## PPM1E – Protein phosphatase 1E, Homo sapiens [Q8WY54]

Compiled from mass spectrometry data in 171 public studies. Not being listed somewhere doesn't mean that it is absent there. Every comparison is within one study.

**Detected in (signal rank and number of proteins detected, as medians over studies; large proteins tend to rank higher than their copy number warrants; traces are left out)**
* hippocampal graft (Homo sapiens with Mus musculus) — rank 490 of 7600 (1 study)
* CA1 region of hippocampus — rank 680 of 5300 (1 study)
* hippocampus — rank 880 of 4100 (4 studies, 470 to 1200)
* dentate gyrus — rank 970 of 4900 (1 study)
* NCI-H660 cells — rank 1400 of 9500 (1 study)
* perirhinal cortex — rank 1200 of 4900 (1 study)
* olfactory bulb — rank 900 of 2700 (1 study)
* Merkel cell carcinoma xenograft tumor (Homo sapiens with Mus musculus) — rank 1900 of 11000 (1 study)
* COR-L24 cells — rank 1800 of 8500 (1 study)
* MKL-1 cells (Homo sapiens with Merkel cell polyomavirus) — rank 1300 of 3900 (1 study)
* entorhinal cortex — rank 1600 of 4800 (1 study)
* induced neurons — rank 1800 of 5900 (5 studies, 1700 to 4300)
* differentiated neural progenitor cells — rank 1800 of 5900 (1 study)
* iPSC-derived cortical neurons — rank 1800 of 5500 (2 studies, 1200 to 2300)
* pluripotent stem cell-derived neurons — rank 1700 of 4100 (1 study)
* iPSC-derived neurons — rank 2300 of 6900 (5 studies, 1300 to 3900)
* PeTa cells — rank 1700 of 3700 (1 study)
* WaGa cells (Homo sapiens with Merkel cell polyomavirus) — rank 1800 of 4200 (1 study)
* cortical organoids — rank 2000 of 4900 (4 studies, 1400 to 2800)
* cortical neurons — rank 1300 of 2200 (1 study)
* cerebral cortex — rank 2200 of 5500 (4 studies, 1700 to 2200)
* SaOS-2 cells — rank 2200 of 5400 (2 studies, 2100 to 2400)
* SH-SY5Y cells — rank 2600 of 7000 (9 studies, middle half 2200 to 3400)
* midbrain organoids — rank 2100 of 4400 (2 studies, 1100 to 3200)
* iPSC-derived dopaminergic neurons — rank 3000 of 8800 (1 study)
* NCI-H929 cells — rank 3000 of 8500 (1 study)
* dorsolateral prefrontal cortex — rank 1800 of 2800 (1 study)
* substantia nigra — rank 2400 of 5000 (2 studies)
* temporal cortex — rank 2300 of 4800 (2 studies, 2200 to 2500)
* H460 cells — rank 2900 of 6500 (1 study)
* medulloblastoma tumor — rank 3200 of 8300 (1 study)
* myotubes — rank 2500 of 4800 (1 study)
* cerebellum — rank 2200 of 3800 (1 study)
* iPSC-derived neural cells — rank 3300 of 8300 (1 study)
* premotor cortex — rank 2200 of 3700 (1 study)
* iPSC-derived midbrain dopaminergic neurons — rank 3000 of 6800 (2 studies, 2500 to 3500)
* parietal cortex — rank 2200 of 3700 (1 study)
* white matter — rank 2700 of 5200 (2 studies, 2200 to 3100)
* pancreatic islets — rank 3100 of 6900 (1 study)
* frontal cortex — rank 2800 of 5500 (2 studies, 2400 to 3300)
* medulloblastoma — rank 3400 of 7700 (2 studies, 3200 to 3500)
* SK-N-BE(2) cells (Homo sapiens with Human alphaherpesvirus 3) — rank 2900 of 5600 (1 study)
* iPSC-derived neuronal cells — rank 3400 of 7600 (1 study)
* VCaP cells — rank 3100 of 6300 (2 studies, 2800 to 3400)
* neurons — rank 3000 of 5800 (1 study)
* SK-N-SH cells (Homo sapiens with Japanese encephalitis virus) — rank 2200 of 3200 (1 study)
* MCF-7 cells — rank 3400 of 7400 (7 studies, 1200 to 5500)
* occipital cortex — rank 2400 of 3800 (1 study)
* TT cells — rank 3700 of 8100 (1 study)
* cerebral organoids — rank 3400 of 6800 (5 studies, 2000 to 4100)
* telencephalic organoids — rank 3100 of 5900 (1 study)
* double-positive cells — rank 3200 of 5800 (1 study)
* Ewing sarcoma cells — rank 3700 of 7300 (1 study)
* sperm — rank 3100 of 5000 (3 studies, 2700 to 3400)
* prefrontal cortex — rank 4000 of 8500 (1 study)
* mammary epithelial and breast cancer cell lines — rank 2900 of 4300 (1 study)
* K562 cells — rank 3800 of 7300 (6 studies, 2200 to 5400)
* HAP1 cells — rank 3800 of 7400 (6 studies, 2400 to 5500)
* germinal vesicle oocytes — rank 3600 of 6000 (1 study)
* JeKo-1 cells — rank 3500 of 5500 (1 study)
* glioma stem cells — rank 4300 of 8500 (2 studies, 3400 to 5200)
* brain — rank 3300 of 5100 (3 studies, 1200 to 4400)
* brain organoids (Homo sapiens with Oropouche virus) — rank 3400 of 5200 (1 study)
* neural progenitor cells — rank 3600 of 5700 (3 studies, 1500 to 4000)
* HEK293 cells — rank 4200 of 7700 (9 studies, middle half 3700 to 4700)
* embryonic stem cells — rank 4600 of 9300 (2 studies, 4400 to 4900)
* blastocyst — rank 3700 of 5800 (1 study)
* SK-N-BE(2) cells — rank 4000 of 6600 (2 studies, 2800 to 5200)
* NB1 cells — rank 4000 of 6700 (1 study)
* SUM159PT cells — rank 4000 of 6400 (1 study)
* BE(2)-C cells — rank 4400 of 7400 (1 study)
* 2-cell embryo — rank 4000 of 6100 (1 study)
* HEK293T cells — rank 4500 of 7200 (13 studies, middle half 3500 to 4700)
* HEK293 Flp-In cells — rank 4900 of 8400 (1 study)
* Flp-In 293 cells — rank 4700 of 7700 (1 study)
* MAST109 cells — rank 5100 of 8700 (1 study)
* D283 Med cells — rank 5300 of 9600 (1 study)
* PANC-1 cells — rank 5000 of 8400 (1 study)
* LM2 cells — rank 4900 of 7400 (1 study)
* iPSC-derived endothelial cells — rank 4700 of 6700 (1 study)
* KCNR cells — rank 5300 of 8700 (1 study)
* 22Rv1 cells — rank 5000 of 7300 (1 study)
* iPSC-derived astrocytes (Homo sapiens with JC polyomavirus) — rank 5200 of 7600 (1 study)
* NALM-6 cells — rank 5400 of 8100 (1 study)
* induced pluripotent stem cells — rank 5500 of 8100 (5 studies, 4900 to 6300)
* lymphoma cell lines — rank 5900 of 9100 (1 study)
* HMy2.C1R cells — rank 5400 of 7700 (1 study)
* Mast97 cells — rank 5900 of 8700 (1 study)
* kidney tubular epithelial cells — rank 6200 of 9200 (1 study)
* A375 cells — rank 6200 of 9000 (1 study)
* embryoid bodies — rank 6700 of 9500 (1 study)

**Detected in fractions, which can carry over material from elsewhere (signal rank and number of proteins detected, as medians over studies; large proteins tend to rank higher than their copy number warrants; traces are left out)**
* Man-13 embryonic stem cells, culture medium — rank 270 of 2300 (1 study)

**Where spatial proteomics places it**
* cytosol — NCI-H2009 cells, Flp-In 293 cells, HEK293 cells, iNeurons

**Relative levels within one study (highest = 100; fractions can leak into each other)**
* LCC2 cells 100, MCF7 cells 86, BT-549 cells 61, HCC1187 cells 36, down to SK-BR-3 cells 25
* MCF7 cells 100, MDA-MB-157 cells 53, HCC1143 cells 52, SUM149PT cells 38, down to T47D cells 25
* HCC1599 cells 100, MDA-MB-468 cells 93, BT-549 cells 86, HCC2157 cells 80, down to MDA-MB-453 cells 33
* embryoid bodies 100, embryonic stem cells 83, foreskin fibroblasts 36
* PF-382 cells 100, MOLT-4 cells 97, A3 cells 96, COG-LL-402h cells 95, down to DND-41 cells 5
* COR-L24 cells 100, TT cells 29, KYSE-270 cells 2

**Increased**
* human 22Rv1 prostate cancer cells vs human RWPE-1 benign prostate epithelial cells | 22Rv1 prostate cancer cells vs benign RWPE-1 cells, both in MEM | quantified only in 22Rv1 (n=3)
* 10-week cortical organoids differentiated from human induced pluripotent stem cells vs human induced pluripotent stem cells (UCLiOO017-A-1 line) | cortical organoids (IDMA medium) vs undifferentiated iPSCs | 19-fold (n=3)
* 10-week cortical organoids differentiated from human induced pluripotent stem cells vs human induced pluripotent stem cells (UCLiOO017-A-1 line) | cortical organoids (BrainPhys medium) vs undifferentiated iPSCs | 29-fold (n=3)
* human neural stem cells differentiated in culture for 14 days vs human neural stem cells in culture | 14 days of differentiation (PBS) vs undifferentiated | 1.9-fold (n=3)
* patient-derived GNS166 glioma stem cells cultured as adherent neural stem cell cultures | 5 µM FRB44 vs untreated | 1.7-fold (n=4)
* patient-derived GNS166 glioma stem cells cultured as adherent neural stem cell cultures | 5 µM FRB56 vs untreated | 1.6-fold (n=4)
* human HEK293 cells | COX6B1 knockout vs wild type | 1.8-fold (n=3)
* human HEK293T cells | MG132 vs DMSO in complete medium | 1.6-fold (n=4)
* human embryonic stem cell-derived skeletal muscle myotubes (GENEA016 line) differentiated in culture | testosterone, follistatin and myokine cocktail combined vs untreated | 2.2-fold (n=3)
* human embryonic stem cell-derived skeletal muscle myotubes (GENEA016 line) differentiated in culture | follistatin vs untreated | 2.2-fold (n=3)
* human hiPSC-derived Ngn2-induced neurons vs human hiPSCs | Ngn2-induced neurons (18 days) vs hiPSCs | 14-fold (n=2)
* H9 human embryonic stem cells differentiating into induced neurons by NGN2 induction | day 8 vs day 0 of neuronal differentiation | 2-fold (n=2)
* H9 human embryonic stem cells differentiating into induced neurons by NGN2 induction | day 10 vs day 0 of neuronal differentiation | 2.1-fold (n=2)
* H9 human embryonic stem cells differentiating into induced neurons by NGN2 induction | day 12 vs day 0 of neuronal differentiation | 2.2-fold (n=2)
* human iPSC-derived NGN2-induced glial-free excitatory neurons (igNeurons) differentiated from iPSCs | 9 days of differentiation vs undifferentiated iPSCs | 23-fold (n=3)
* human iPSC-derived NGN2-induced glial-free excitatory neurons (igNeurons) differentiated from iPSCs | day 40 neurons vs undifferentiated iPSCs | 32-fold (n=3)
* human iPSC-derived cells carrying doxycycline-inducible NGN2, cultured feeder-free | day 7 of neuronal induction vs undifferentiated iPSCs | 11-fold (n=3)
* human iPSC-derived cells carrying doxycycline-inducible NGN2, cultured feeder-free | day 14 of neuronal induction vs undifferentiated iPSCs | 14-fold (n=3)
* human induced pluripotent stem cells 201B7 vs human dermal fibroblasts HDF1388 in culture | iPSC 201B7 vs parental dermal fibroblasts | quantified only in iPSC (n=3)
* human KOLF2.1J iPSCs differentiated into neurons in culture | day 3 of neuronal differentiation vs undifferentiated iPSCs | 3.1-fold (n=5)
* human KOLF2.1J iPSCs differentiated into neurons in culture | day 7 of neuronal differentiation vs undifferentiated iPSCs | 8.5-fold (n=5)
* human KOLF2.1J iPSCs differentiated into neurons in culture | day 10 of neuronal differentiation vs undifferentiated iPSCs | 13-fold (n=5)
* human KOLF2.1J iPSCs differentiated into neurons in culture | day 14 of neuronal differentiation vs undifferentiated iPSCs | 18-fold (n=5); this study has 2 more such comparisons
* human NGN3-inducible iPSC-derived neurons (NGN3m line) differentiated in culture | day 5 vs day 3 of doxycycline-induced NGN3 differentiation | quantified only in Day 5 (n=3)
* immortalized human KM155C25 skeletal muscle satellite cells | differentiation day 2 (48 h) vs proliferating myoblasts (day -1) | 1.9-fold (n=3)
* immortalized human KM155C25 skeletal muscle satellite cells | differentiation day 3 (72 h) vs proliferating myoblasts (day -1) | 3.6-fold (n=3)
* immortalized human KM155C25 skeletal muscle satellite cells | differentiation day 4 (96 h) vs proliferating myoblasts (day -1) | 5.4-fold (n=3)
* human LNCaP prostate cancer cells vs human RWPE-1 benign prostate epithelial cells | LNCaP prostate cancer cells vs benign RWPE-1 cells, both in MEM | quantified only in LNCaP (n=3)
* human LNCaP cells grown in charcoal-stripped serum medium | 10 nM R1881 vs ethanol vehicle | 1.7-fold (n=3)
* human LNCaP cells | compound T (48 h) vs DMSO | 1.7-fold (n=3)
* human LUHMES cells differentiated towards neurons in culture | day 15 of differentiation vs day 0, wild type | 4.1-fold (n=3)
* early-stage non-small cell lung cancer tumours | large cell neuroendocrine carcinoma vs adenocarcinoma | 4.4-fold (n=10)
* human MCF-7 breast cancer cells FACS-sorted from 3D spheroids | co-culture with neural progenitor cells vs spheroids alone | 2-fold (n=4)
* neural progenitor cells differentiated from human induced pluripotent stem cells vs human induced pluripotent stem cells | neural progenitor cells vs pluripotent stem cells | 2.5-fold (n=6)
* human SH-SY5Y neuroblastoma cells | differentiated vs undifferentiated, wild type | 4.4-fold (n=3)
* human SH-SY5Y neuroblastoma cells | FT671 vs DMSO, undifferentiated | 2.5-fold (n=3)
* human SH-SY5Y neuroblastoma cells | retinoic acid then retinoic acid plus TPA in 3% FBS for 6 days vs undifferentiated | 1.7-fold (n=3)
* intact dorsal forebrain-enriched telencephalic organoids grown from human H9 embryonic stem cells | day 90 vs day 60 | 1.3-fold (n=3)
* human U251 glioblastoma cells under continuous temozolomide treatment | temozolomide for 6 days vs untreated | 1.6-fold (n=5)

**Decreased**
* embryoid bodies differentiated from human HS980 embryonic stem cells vs human HS980 embryonic stem cells | embryoid body differentiation vs undifferentiated stem cells | 1.4-fold (n=3)
* frontal cortex tissue homogenates from human donors | Alzheimer's disease (Braak 4-6) vs non-demented controls (Braak 0-3) | 1.5-fold (n=30)
* human HEK293T cells | cPDS vs untreated | 2-fold (n=5)
* human HT-1080 fibrosarcoma cells | RSL3 vs vehicle (DMSO) | 1.5-fold (n=3)
* H9 human embryonic stem cells differentiating into induced neurons by NGN2 induction | day 2 vs day 0 of neuronal differentiation | 1.3-fold (n=2)
* human K562 leukemia cells | CDS2 knockout vs control sgRNA | 1.5-fold (n=4)
* human MCF7 breast cancer cells | long-term estrogen-deprived (LTED) vs parental, both serum-starved and unstimulated | 2.8-fold (n=3)
* human MCF7 breast cancer cells | tamoxifen-resistant (TAMR) vs parental, both serum-starved and unstimulated | 19-fold (n=3)
* human MCF7 breast cancer cells | long-term estrogen-deprived (LTED) cells in their own estrogen-free medium vs parental cells in normal medium | 2.3-fold (n=3)
* human MCF7 breast cancer cells | tamoxifen-resistant (TAMR) cells with 4-hydroxytamoxifen vs parental cells in normal medium | 12-fold (n=3)
* human MCF7 breast cancer cells | long-term estrogen deprivation vs parental regular medium | 3.7-fold (n=3)
* human NCI-H929 multiple myeloma cells | KANSL2 overexpression vs empty-vector control | 1.4-fold (n=4)
* hSYN1::dTomato-positive cells FACS-sorted from telencephalic organoids grown from human H9 dual reporter stem cells | day 120 vs day 40 in hSYN1::dTomato+ neurons | 1.5-fold (n=3)
* human SH-SY5Y neuroblastoma cells | retinoic acid (7 days) vs vehicle | 3.1-fold (n=3)
* human SH-SY5Y neuroblastoma cells | heterozygous USP7 knockout vs wild type, undifferentiated | 2.8-fold (n=3)
* human WaGa Merkel cell carcinoma cells | TA shRNA knockdown vs no knockdown, both with doxycycline for 9 days | 2.1-fold (n=3)
* human WaGa Merkel cell carcinoma cells | TA shRNA knockdown vs wild type (10 days) | 2.3-fold (n=3)
* human WERI-RB1 retinoblastoma cells | etoposide-resistant WERI-ETOR vs parental WERI-RB1 | 1.7-fold (n=5)

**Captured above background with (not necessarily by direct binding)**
* anti-myc pull-downs from human HEK293T cells | EMC1-myc (Bpa variants) pull-down vs empty vector control | 2.8-fold (n=4)

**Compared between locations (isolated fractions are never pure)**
* extracellular vesicles isolated by density gradient from postmortem brain tissue of individuals with Alzheimer's disease | density fraction 4 (endo-lysosomal-enriched EVs) vs fraction 1 (plasma membrane-enriched EVs) | 3.8-fold higher (n=8)
* extracellular vesicles isolated by density gradient from postmortem brain tissue of individuals with Alzheimer's disease | density fraction 8 vs fraction 1 | 3.8-fold higher (n=5)
* Homo sapiens | foreskin fibroblasts vs H9 embryonic stem cells | 2.3-fold lower (n=3)
* Homo sapiens iPSC-derived cortical neurons | neurites vs somata, wild-type ZNF804A | 2.4-fold higher (n=5)
* Homo sapiens | hSYN1::dTomato+ neurons vs SOX2::EGFP+ progenitors at day 40 | 1.8-fold higher (n=3)
* Homo sapiens | hSYN1::dTomato+ neurons vs SOX2::EGFP+ progenitors at day 60 | 1.6-fold higher (n=3)
* Homo sapiens | islets vs exocrine tissue, non-pregnant | 8.9-fold higher (n=6)

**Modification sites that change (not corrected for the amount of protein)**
* K9 acetylation (Q8WY54): human HAP1 cells | HDAC3 knockout with catalytically inactive HDAC3 vs wild type | 1.5-fold higher (n=3)